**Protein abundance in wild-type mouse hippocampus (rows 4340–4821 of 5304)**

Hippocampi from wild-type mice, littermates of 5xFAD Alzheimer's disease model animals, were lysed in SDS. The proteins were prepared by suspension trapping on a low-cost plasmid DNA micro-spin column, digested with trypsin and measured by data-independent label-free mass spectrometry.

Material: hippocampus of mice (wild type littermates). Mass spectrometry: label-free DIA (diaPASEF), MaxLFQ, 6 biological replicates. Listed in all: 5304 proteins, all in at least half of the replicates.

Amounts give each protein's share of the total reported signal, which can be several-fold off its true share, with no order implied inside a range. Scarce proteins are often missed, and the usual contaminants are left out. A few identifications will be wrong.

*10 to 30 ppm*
• Aamp – WD_REPEATS_REGION domain-containing protein
• Abca1 – Phospholipid-transporting ATPase ABCA1
• Abcb9 – ABC-type oligopeptide transporter ABCB9
• Abcf3 – ATP-binding cassette sub-family F member 3
• Abcg1 – ATP-binding cassette sub-family G member 1
• Abcg4 – ATP-binding cassette subfamily G member 4
• Ablim3 – Actin-binding LIM protein 3
• Acap3 – ArfGAP with coiled-coil, ankyrin repeat and PH domains 3
• Aftph – Aftiphilin
• Agrn – Agrin
• Ahsa2 – Activator of 90 kDa heat shock protein ATPase homolog 2
• Akt1 – RAC-alpha serine/threonine-protein kinase
• Amot – Angiomotin
• Ankmy2 – Ankyrin repeat and MYND domain-containing protein 2
• Ankrd13d – Ankyrin repeat domain-containing protein 13D
• Ankrd28 – Serine/threonine-protein phosphatase 6 regulatory ankyrin repeat subunit A
• Anks1a – Ankyrin repeat and SAM domain-containing protein 1A
• Ano8 – Anoctamin-8
• Armh3 – Armadillo-like helical domain-containing protein 3
• Asphd1 – Aspartate beta-hydroxylase domain-containing protein 1
• Atg2a – Autophagy-related protein 2 homolog A
• Bloc1s2 – Biogenesis of lysosome-related organelles complex 1 subunit 2
• Bmpr1a – Bone morphogenetic protein receptor type-1A
• Bok – Bcl-2-related ovarian killer protein
• Borcs8 – BLOC-1-related complex subunit 8
• Bud31 – Protein BUD31 homolog
• Ca10 – Carbonic anhydrase-related protein 10
• Camk1 – Calcium/calmodulin-dependent protein kinase type 1
• Ccdc43 – Coiled-coil domain-containing protein 43
• Ccm2 – Cerebral cavernous malformations protein 2 homolog
• Cep97 – Centrosomal protein of 97 kDa
• Chdh – Choline dehydrogenase, mitochondrial
• Cln8 – Protein CLN8
• Cnot2 – CCR4-NOT transcription complex subunit 2
• Cnot7 – CCR4-NOT transcription complex subunit 7
• Cnot9 – CCR4-NOT transcription complex subunit 9
• Col4a2 – Collagen alpha-2(IV) chain
• Commd4 – COMM domain-containing protein 4
• Coq8b – Atypical kinase COQ8B, mitochondrial
• Cpeb4 – Cytoplasmic polyadenylation element-binding protein 4
• Csmd1 – CUB and sushi domain-containing protein 1
• Csmd3 – CUB and sushi domain-containing protein 3
• Cth – Cystathionine gamma-lyase
• Ctif – CBP80/20-dependent translation initiation factor
• Cul9 – Cullin-9
• Cyp20a1 – Cytochrome P450 20A1
• Daglb – Diacylglycerol lipase-beta
• Dcaf6 – DDB1- and CUL4-associated factor 6
• Dcun1d3 – DCN1-like protein 3
• Dgat1 – Diacylglycerol O-acyltransferase 1
• Dipk1b – Divergent protein kinase domain 1B
• Doc2b – Double C2-like domain-containing protein beta
• Elp4 – Elongator complex protein 4
• Emsy – BRCA2-interacting transcriptional repressor EMSY
• Enpp4 – Bis(5'-adenosyl)-triphosphatase enpp4
• Entpd6 – Ectonucleoside triphosphate diphosphohydrolase 6
• Faf1 – FAS-associated factor 1
• Fam107a – Actin-associated protein FAM107A
• Fam151b – Protein FAM151B
• Fam185a – Protein FAM185A
• Fbl – rRNA 2'-O-methyltransferase fibrillarin
• Fbxo21 – F-box only protein 21
• Fhip2a – FHF complex subunit HOOK interacting protein 2A
• Fkbp10 – Peptidyl-prolyl cis-trans isomerase FKBP10
• Flrt1 – Leucine-rich repeat transmembrane protein FLRT1
• Fnbp1l – Formin-binding protein 1-like
• Foxred1 – FAD-dependent oxidoreductase domain-containing protein 1
• Frs2 – Fibroblast growth factor receptor substrate 2
• Fuom – Fucose mutarotase
• Fut11 – GDP-fucose protein O-fucosyltransferase 4
• Fzd2 – Frizzled-2
• Galnt1 – Polypeptide N-acetylgalactosaminyltransferase 1
• Galnt9 – Polypeptide N-acetylgalactosaminyltransferase
• Garem1 – GRB2-associated and regulator of MAPK protein
• Gcc2 – GRIP and coiled-coil domain-containing protein 2
• Gla – Alpha-galactosidase A
• Glcci1 – Glucocorticoid-induced transcript 1 protein
• Glmn – Glomulin
• Gna12 – Guanine nucleotide-binding protein subunit alpha-12
• Gnpat – Dihydroxyacetone phosphate acyltransferase
• Golga2 – Golgin subfamily A member 2
• Golga3 – Golgin subfamily A member 3
• Gopc – Golgi-associated PDZ and coiled-coil motif-containing protein
• Gpr107 – Protein GPR107
• Gpr22 – G-protein coupled receptor 22
• Gramd1a – Protein Aster-A
• Grid2 – Glutamate receptor ionotropic, delta-2
• Grp – Gastrin-releasing peptide
• Gstm4 – Glutathione S-transferase Mu 4
• Gstt1 – Glutathione S-transferase theta-1
• Gucy1a1 – Guanylate cyclase soluble subunit alpha-1
• Guf1 – Translation factor Guf1, mitochondrial
• Hdac4 – Histone deacetylase 4
• Hdac5 – Histone deacetylase 5
• Hdhd5 – Haloacid dehalogenase-like hydrolase domain-containing 5
• Hmgcs2 – Hydroxymethylglutaryl-CoA synthase, mitochondrial
• Hsd17b7 – 3-keto-steroid reductase/17-beta-hydroxysteroid dehydrogenase 7
• Hspg2 – Basement membrane-specific heparan sulfate proteoglycan core protein
• Igsf9b – Protein turtle homolog B
• Il1rapl1 – Interleukin-1 receptor accessory protein-like 1
• Il6st – Interleukin-6 receptor subunit beta
• Ip6k1 – Inositol hexakisphosphate kinase 1
• Iqcb1 – IQ calmodulin-binding motif-containing protein 1
• Itga3 – Integrin alpha-3
• Itga6 – Integrin alpha-6
• Itih3 – Inter-alpha-trypsin inhibitor heavy chain H3
• Kcmf1 – E3 ubiquitin-protein ligase KCMF1
• Kcnh1 – Voltage-gated delayed rectifier potassium channel KCNH1
• Kcnip3 – Calsenilin
• Kcnt1 – Potassium channel subfamily T member 1
• Krt8 – Keratin, type II cytoskeletal 8
• Lactb2 – Endoribonuclease LACTB2
• Lgi4 – Leucine-rich repeat LGI family member 4
• Lingo3 – Leucine-rich repeat and immunoglobulin-like domain-containing nogo receptor-interacting protein 3
• Lipa – Lysosomal acid lipase/cholesteryl ester hydrolase
• Lmcd1 – LIM and cysteine-rich domains protein 1
• Lmtk2 – Serine/threonine-protein kinase LMTK2
• Lpcat1 – Lysophosphatidylcholine acyltransferase 1
• Lrrc75a – Leucine-rich repeat-containing protein 75A
• Lsm14a – Protein LSM14 homolog A
• Lyrm9 – LYR motif-containing protein 9
• Man2b1 – Lysosomal alpha-mannosidase
• Map3k10 – Mitogen-activated protein kinase kinase kinase 10
• Mcub – Calcium uniporter regulatory subunit MCUb, mitochondrial
• Megf8 – Multiple epidermal growth factor-like domains protein 8
• Metap1 – Methionine aminopeptidase 1
• MGI:1913624 – UPF0449 protein C19orf25 homolog
• MGI:1924672 – Glutaredoxin-like protein C5orf63 homolog
• Mib2 – E3 ubiquitin-protein ligase MIB2
• Mms19 – MMS19 nucleotide excision repair protein homolog
• Mon1a – Vacuolar fusion protein MON1 homolog A
• Morn4 – MORN repeat-containing protein 4
• Mrpl55 – Large ribosomal subunit protein mL55
• Msmo1 – Methylsterol monooxygenase 1
• Msto1 – Protein misato homolog 1
• Mtmr12 – Myotubularin-related protein 12
• Mvk – Mevalonate kinase
• Mvp – Major vault protein
• Myh11 – Myosin-11
• Myo9a – Unconventional myosin-IXa
• Naa10 – N-alpha-acetyltransferase 10
• Nckap1l – Nck-associated protein 1-like
• Neu1 – Sialidase-1
• Nfix – Nuclear factor 1 X-type
• Nhlrc2 – NHL repeat-containing protein 2
• Niban2 – Protein Niban 2
• Noa1 – Nitric oxide-associated protein 1
• Nos1ap – Carboxyl-terminal PDZ ligand of neuronal nitric oxide synthase protein
• Npdc1 – Neural proliferation differentiation and control protein 1
• Npepl1 – Probable aminopeptidase NPEPL1
• Nqo2 – Ribosyldihydronicotinamide dehydrogenase [quinone]
• Nrip2 – Nuclear receptor-interacting protein 2
• Nrip3 – Nuclear receptor-interacting protein 3
• Nudcd1 – NudC domain-containing protein 1
• Nudt16l1 – Tudor-interacting repair regulator protein
• Nudt18 – 8-oxo-dGDP phosphatase NUDT18
• Nyap2 – Neuronal tyrosine-phosphorylated phosphoinositide-3-kinase adapter 2
• Olfm3 – Noelin-3
• Osbpl9 – Oxysterol-binding protein-related protein 9
• Otud4 – OTU domain-containing protein 4
• Palm3 – Paralemmin-3
• Papss1 – Bifunctional 3'-phosphoadenosine 5'-phosphosulfate synthase 1
• Pcdhac2 – Protocadherin alpha C2
• Pdf – Peptide deformylase, mitochondrial
• Pdlim4 – PDZ and LIM domain protein 4
• Pex6 – Peroxisomal ATPase PEX6
• Phldb1 – Pleckstrin homology-like domain family B member 1
• Phyh – Phytanoyl-CoA dioxygenase, peroxisomal
• Plekha1 – Pleckstrin homology domain-containing family A member 1
• Plekha7 – Pleckstrin homology domain-containing family A member 7
• Plxdc2 – Plexin domain-containing protein 2
• Pnck – Calcium/calmodulin-dependent protein kinase type 1B
• Pnpla6 – Patatin-like phospholipase domain-containing protein 6
• Pofut1 – GDP-fucose protein O-fucosyltransferase 1
• Ppp1r3f – Protein phosphatase 1 regulatory subunit 3F
• Ppp2r2c – Serine/threonine-protein phosphatase 2A 55 kDa regulatory subunit B gamma isoform
• Ppp4c – Serine/threonine-protein phosphatase 4 catalytic subunit
• Psmb8 – Proteasome subunit beta type-8
• Pum2 – Pumilio homolog 2
• R3hdm1 – R3H domain-containing 1
• Rab34 – Ras-related protein Rab-34
• Rbbp4 – Histone-binding protein RBBP4
• Rdh13 – Retinol dehydrogenase 13
• Reln – Reelin
• Retreg3 – Reticulophagy regulator 3
• Rgs8 – Regulator of G-protein signaling 8
• Rmnd5a – E3 ubiquitin-protein ligase RMND5A
• Rnf112 – RING finger protein 112
• Rps6ka2 – Ribosomal protein S6 kinase alpha-2
• Rps6ka5 – Ribosomal protein S6 kinase alpha-5
• Rusf1 – RUS family member 1
• Rwdd4 – RWD domain-containing protein 4
• Safb – Scaffold attachment factor B1
• Sash1 – SAM and SH3 domain-containing protein 1
• Sdf4 – 45 kDa calcium-binding protein
• Sdhaf4 – Succinate dehydrogenase assembly factor 4, mitochondrial
• Sec23b – Protein transport protein Sec23B
• Sec24a – Protein transport protein Sec24A
• Selenoo – Protein adenylyltransferase SelO, mitochondrial
• Serpina1a/Serpina1c – Alpha-1-antitrypsin 1-1
• Setd3 – Actin-histidine N-methyltransferase
• Sgsh – Heparan N-sulfatase
• Sh2d3c – SH2 domain-containing protein 3C
• Shc3 – SHC-transforming protein 3
• Shtn1 – Shootin-1
• Slc25a36 – Solute carrier family 25 member 36
• Slc38a1 – Sodium-coupled neutral amino acid symporter 1
• Slc43a2 – Large neutral amino acids transporter small subunit 4
• Slc7a3 – Cationic amino acid transporter 3
• Smad3 – Mothers against decapentaplegic homolog 3
• Smc3 – Structural maintenance of chromosomes protein 3
• Snrnp70 – U1 small nuclear ribonucleoprotein 70 kDa
• Snrpg – Small nuclear ribonucleoprotein G
• Snu13 – NHP2-like protein 1
• Snx14 – Sorting nexin-14
• Snx18 – Sorting nexin-18
• Snx32 – Sorting nexin-32
• Snx7 – Sorting nexin-7
• Sowaha – Ankyrin repeat domain-containing protein SOWAHA
• Spart – Spartin
• Specc1l – Cytospin-A
• Speg – Striated muscle-specific serine/threonine-protein kinase
• Stat3 – Signal transducer and activator of transcription 3
• Stau1 – Double-stranded RNA-binding protein Staufen homolog 1
• Stau2 – Double-stranded RNA-binding protein Staufen homolog 2
• Stk4 – Serine/threonine-protein kinase 4
• Sybu – Syntabulin
• Tbc1d22a – TBC1 domain family member 22A
• Tbce – Tubulin-specific chaperone E
• Tfcp2 – Alpha-globin transcription factor CP2
• Thg1l – Probable tRNA(His) guanylyltransferase
• Thyn1 – Thymocyte nuclear protein 1
• Tkfc – Triokinase/FMN cyclase
• Tmem100 – Transmembrane protein 100
• Tmem167a – Protein kish-A
• Tmem169 – Transmembrane protein 169
• Tmem200a – Transmembrane protein 200A
• Tmem214 – Transmembrane protein 214
• Tmem229a – Transmembrane protein 229A
• Tmem263 – Transmembrane protein 263
• Tmem63c – Osmosensitive cation channel TMEM63C
• Top3b – DNA topoisomerase 3-beta-1
• Tor1a – Torsin-1A
• Tor1b – Torsin-1B
• Tpd52l1 – Tumor protein D53
• Tpgs1 – Tubulin polyglutamylase complex subunit 1
• Trpc4 – Short transient receptor potential channel 4
• Tspyl4 – Testis-specific Y-encoded-like protein 4
• Ttc38 – Tetratricopeptide repeat protein 38
• Ttc39b – Tetratricopeptide repeat protein 39B
• Ttc9c – Tetratricopeptide repeat protein 9C
• Ttl – Tubulin--tyrosine ligase
• Ttyh2 – Protein tweety homolog 2
• Ubap2 – Ubiquitin-associated protein 2
• Ublcp1 – Ubiquitin-like domain-containing CTD phosphatase 1
• Ubp1 – Upstream-binding protein 1
• Uck1 – Uridine-cytidine kinase 1
• Uckl1 – Uridine-cytidine kinase-like 1
• Uevld – Ubiquitin-conjugating enzyme E2 variant 3
• Ugcg – Ceramide glucosyltransferase
• Umps – Uridine 5'-monophosphate synthase
• Uros – Uroporphyrinogen-III synthase
• Usp20 – Ubiquitin carboxyl-terminal hydrolase 20
• Uxs1 – UDP-glucuronic acid decarboxylase 1
• Vma22 – Vacuolar ATPase assembly protein VMA22
• Vps26c – Vacuolar protein sorting-associated protein 26C
• Washc4 – WASH complex subunit 4
• Wdr6 – tRNA (34-2'-O)-methyltransferase regulator WDR6
• Xpot – Exportin-T
• Yif1b – Protein YIF1B
• Yipf3 – Protein YIPF3
• Ythdc2 – 3'-5' RNA helicase YTHDC2
• Ythdf2 – YTH domain-containing family protein 2
• Zbtb8os – Protein archease
• Zdhhc20 – Palmitoyltransferase ZDHHC20
• Zdhhc8 – Palmitoyltransferase ZDHHC8
• Zfr – Zinc finger RNA-binding protein
• Zfyve19 – Abscission/NoCut checkpoint regulator
• Zswim8 – Zinc finger SWIM domain-containing protein 8
• Zw10 – Centromere/kinetochore protein zw10 homolog

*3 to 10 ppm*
• Abca8b – ABC-type organic anion transporter ABCA8B
• Abhd14b – Putative protein-lysine deacylase ABHD14B
• Abi3 – ABI gene family member 3
• Abtb3 – Ankyrin repeat- and BTB/POZ domain-containing protein 3
• Adpgk – ADP-dependent glucokinase
• Aif1 – Allograft inflammatory factor 1
• Ankle2 – Ankyrin repeat and LEM domain-containing protein 2
• Ankrd34b – Ankyrin repeat domain-containing protein 34B
• Ano6 – Anoctamin-6
• Arhgap17 – Rho GTPase-activating protein 17
• Arhgef26 – Rho guanine nucleotide exchange factor (GEF) 26
• Asic1 – Acid-sensing ion channel 1
• Atg14 – Beclin 1-associated autophagy-related key regulator
• Atp11c – Phospholipid-transporting ATPase 11C
• Atpaf2 – ATP synthase mitochondrial F1 complex assembly factor 2
• Bag4 – BAG family molecular chaperone regulator 4
• Bak1 – Bcl-2 homologous antagonist/killer
• Bcam – Basal cell adhesion molecule
• Bet1l – BET1-like protein
• Bpgm – Bisphosphoglycerate mutase
• C4b – Complement C4-B
• Ca7 – Carbonic anhydrase 7
• Castor2 – Cytosolic arginine sensor for mTORC1 subunit 2
• Ccdc134 – Coiled-coil domain-containing protein 134
• Ccdc28a – Coiled-coil domain-containing 28A
• Cdc16 – Cell division cycle protein 16 homolog
• Cdh12 – Cadherin-12
• Cdk18 – Cyclin-dependent kinase 18
• Cds1 – Phosphatidate cytidylyltransferase 1
• Cert1 – Ceramide transfer protein
• Ciao2b – Cytosolic iron-sulfur assembly component 2B
• Clstn2 – Calsyntenin-2
• Cnpy4 – Protein canopy homolog 4
• Cox16 – Cytochrome c oxidase assembly protein COX16 homolog, mitochondrial
• Cpsf6 – Cleavage and polyadenylation specificity factor subunit 6
• Cpsf7 – Cleavage and polyadenylation specificity factor subunit 7
• Creld2 – Protein disulfide isomerase Creld2
• Crppa – D-ribitol-5-phosphate cytidylyltransferase
• Dcun1d2 – DCN1-like protein 2
• Disp2 – Protein dispatched homolog 2
• Dusp15 – Dual specificity protein phosphatase 15
• Edc3 – Enhancer of mRNA-decapping protein 3
• Ehhadh – Peroxisomal bifunctional enzyme
• Erap1 – Endoplasmic reticulum aminopeptidase 1
• Esyt1 – Extended synaptotagmin-1
• Fam117b – Protein FAM117B
• Fam131a – Protein FAM131A
• Fastkd2 – FAST kinase domain-containing protein 2, mitochondrial
• Faxc – Failed axon connections homolog
• Fbxl4 – F-box/LRR-repeat protein 4
• Fcgr1 – High affinity immunoglobulin gamma Fc receptor I
• Fez1 – Fasciculation and elongation protein zeta-1
• Frmd4a – FERM domain-containing protein 4A
• Fryl – FRY-like transcription coactivator
• Gab1 – GRB2-associated-binding protein 1
• Gale – UDP-glucose 4-epimerase
• Gfpt1 – Glutamine--fructose-6-phosphate aminotransferase [isomerizing] 1
• Gigyf1 – GRB10-interacting GYF protein 1
• Gosr1 – Golgi SNAP receptor complex member 1
• Grin3a – Glutamate receptor ionotropic, NMDA 3A
• Gsg1l – Germ cell-specific gene 1-like protein
• H2-L – H-2 class I histocompatibility antigen, L-D alpha chain
• Haghl – Hydroxyacylglutathione hydrolase-like protein
• Hcn3 – Potassium/sodium hyperpolarization-activated cyclic nucleotide-gated channel 3
• Hecw1 – E3 ubiquitin-protein ligase HECW1
• Heph – Hephaestin
• Herc1 – HECT and RLD domain-containing E3 ubiquitin protein ligase family member 1
• Igdcc4 – Immunoglobulin superfamily DCC subclass member 4
• Igsf3 – Immunoglobulin superfamily member 3
• Ikbkb – Inhibitor of nuclear factor kappa-B kinase subunit beta
• Ikbkg – NF-kappa-B essential modulator
• Ipcef1 – Interactor protein for cytohesin exchange factors 1
• Iqgap1 – Ras GTPase-activating-like protein IQGAP1
• Jakmip1 – Janus kinase and microtubule-interacting protein 1
• Kbtbd2 – Kelch repeat and BTB domain-containing protein 2
• Kcnh3 – Voltage-gated inwardly rectifying potassium channel KCNH3
• Kcnh7 – Voltage-gated inwardly rectifying potassium channel KCNH7
• Kctd5 – BTB/POZ domain-containing protein KCTD5
• Klhl3 – Kelch-like protein 3
• Krit1 – Krev interaction trapped protein 1
• Lemd2 – LEM domain-containing protein 2
• Lgals3bp – Galectin-3-binding protein
• Lias – Lipoyl synthase, mitochondrial
• Lmf1 – Lipase maturation factor 1
• Lrrc10b – Leucine-rich repeat-containing 10B
• Lrrtm3 – Leucine-rich repeat transmembrane neuronal protein 3
• Lrtm2 – Leucine-rich repeat and transmembrane domain-containing protein 2
• Lsm14b – Protein LSM14 homolog B
• Luzp2 – Leucine zipper protein 2
• Maco1 – Macoilin
• Map9 – Microtubule-associated protein 9
• Mapk8ip1 – C-Jun-amino-terminal kinase-interacting protein 1
• Mcf2l – Guanine nucleotide exchange factor DBS
• Mea1 – Male-enhanced antigen 1
• Mgat2 – Alpha-1,6-mannosyl-glycoprotein 2-beta-N-acetylglucosaminyltransferase
• MGI:1914540 – UPF0235 protein C15orf40 homolog
• MGI:1917034 – Overexpressed in colon carcinoma 1 protein homolog
• Mical1 – [F-actin]-monooxygenase MICAL1
• Mrpl20 – Large ribosomal subunit protein bL20m
• Mrpl42 – Large ribosomal subunit protein mL42
• Mrpl48 – Large ribosomal subunit protein mL48
• Mvb12b – Multivesicular body subunit 12B
• Mvd – Diphosphomevalonate decarboxylase
• Nacad – NAC-alpha domain-containing protein 1
• Naprt – Nicotinate phosphoribosyltransferase
• Nav3 – Neuron navigator 3
• Ndfip1 – NEDD4 family-interacting protein 1
• Nf2 – Merlin
• Ngly1 – Peptide-N(4)-(N-acetyl-beta-glucosaminyl)asparagine amidase
• Nid1 – Nidogen-1
• Nt5c1a – Cytosolic 5'-nucleotidase 1A
• Nudt19 – Acyl-coenzyme A diphosphatase NUDT19
• Nudt4 – Diphosphoinositol polyphosphate phosphohydrolase 2
• Nyap1 – Neuronal tyrosine-phosphorylated phosphoinositide-3-kinase adapter 1
• P4htm – Transmembrane prolyl 4-hydroxylase
• Papss2 – Bifunctional 3'-phosphoadenosine 5'-phosphosulfate synthase 2
• Pcdhgc3 – Protocadherin gamma C3
• Pcnx3 – Pecanex-like protein 3
• Pdcd4 – Programmed cell death protein 4
• Pex1 – Peroxisomal ATPase PEX1
• Pgm2 – Phosphopentomutase
• Phactr2 – Phosphatase and actin regulator
• Phactr3 – Phosphatase and actin regulator 3
• Pofut2 – GDP-fucose protein O-fucosyltransferase 2
• Ppfia1 – Ppfia1 protein
• Ppp1r12b – Protein phosphatase 1 regulatory subunit 12B
• Prex2 – Phosphatidylinositol 3,4,5-trisphosphate-dependent Rac exchanger 2 protein
• Prkab1 – 5'-AMP-activated protein kinase subunit beta-1
• Prkcz – Protein kinase C zeta type
• Prkg1 – cGMP-dependent protein kinase 1
• Ptbp1 – Polypyrimidine tract-binding protein 1
• Ptcd2 – Pentatricopeptide repeat-containing protein 2, mitochondrial
• Ptgfrn – Prostaglandin F2 receptor negative regulator
• Ptpn2 – Tyrosine-protein phosphatase non-receptor type 2
• Ptprc – Receptor-type tyrosine-protein phosphatase C
• Ptpru – Receptor-type tyrosine-protein phosphatase U
• R3hdm2 – R3H domain-containing protein 2
• Rab3d – Ras-related protein Rab-3D
• Ranbp3 – Ran-binding protein 3
• Rint1 – RAD50-interacting protein 1
• Rnf157 – E3 ubiquitin ligase Rnf157
• Rnf25 – E3 ubiquitin-protein ligase RNF25
• Rrm2b – Ribonucleoside-diphosphate reductase subunit M2 B
• Rufy2 – RUN and FYVE domain-containing protein 2
• S100a1 – Protein S100-A1
• Saraf – Store-operated calcium entry-associated regulatory factor
• Scamp2 – Secretory carrier-associated membrane protein 2
• Scn3a – Sodium channel protein type 3 subunit alpha
• Sdhaf2 – Succinate dehydrogenase assembly factor 2, mitochondrial
• Seh1l – Nucleoporin SEH1
• Sema6d – Semaphorin-6D
• Serhl – Serine hydrolase-like protein
• Sh2b1 – SH2B adapter protein 1
• Shc2 – SHC-transforming protein 2
• Skic3 – Superkiller complex protein 3
• Slc12a4 – Solute carrier family 12 member 4
• Slc27a2 – Long-chain fatty acid transport protein 2
• Slc35b2 – Adenosine 3'-phospho 5'-phosphosulfate transporter 1
• Slit2 – Slit homolog 2 protein
• Slit3 – Slit homolog 3 protein
• Smc1a – Structural maintenance of chromosomes protein 1A
• Snx13 – Sorting nexin-13
• Spock3 – Testican-3
• Ssrp1 – FACT complex subunit SSRP1
• St3gal5 – Lactosylceramide alpha-2,3-sialyltransferase
• Stam2 – Signal transducing adapter molecule 2
• Stambpl1 – AMSH-like protease
• Ston2 – Stonin-2
• Strip2 – Striatin-interacting proteins 2
• Stx18 – Syntaxin-18
• Susd2 – Sushi domain-containing protein 2
• Tab1 – TGF-beta-activated kinase 1 and MAP3K7-binding protein 1
• Tax1bp3 – Tax1-binding protein 3
• Tbc1d7 – TBC1 domain family member 7
• Tdrd3 – Tudor domain-containing protein 3
• Tfb1m – Dimethyladenosine transferase 1, mitochondrial
• Tiam1 – Rho guanine nucleotide exchange factor TIAM1
• Tiam2 – Rho guanine nucleotide exchange factor TIAM2
• Timm17a – Mitochondrial import inner membrane translocase subunit Tim17-A
• Tmeff1 – Tomoregulin-1
• Tmem178a – Transmembrane protein 178A
• Tmem237 – Transmembrane protein 237
• Tmlhe – Trimethyllysine dioxygenase, mitochondrial
• Tmppe – Metallophos domain-containing protein
• Top1 – DNA topoisomerase 1
• Top2b – DNA topoisomerase 2-beta
• Tor1aip1 – Torsin-1A-interacting protein 1
• Tra2b – Transformer-2 protein homolog beta
• Uap1 – UDP-N-acetylhexosamine pyrophosphorylase
• Ubap1 – Ubiquitin-associated protein 1
• Ube4a – Ubiquitin conjugation factor E4 A
• Ulk1 – Serine/threonine-protein kinase ULK1
• Usp10 – Ubiquitin carboxyl-terminal hydrolase 10
• Vamp8 – Vesicle-associated membrane protein 8
• Vezt – Vezatin
• Wdr81 – WD repeat-containing protein 81
• Wls – Protein wntless homolog
• Yap1 – Transcriptional coactivator YAP1
• Ythdf1 – YTH domain-containing family protein 1
• Zc3h7b – Zinc finger CCCH type-containing 7B
• Zfand2b – AN1-type zinc finger protein 2B
• Znfx1 – NFX1-type zinc finger-containing protein 1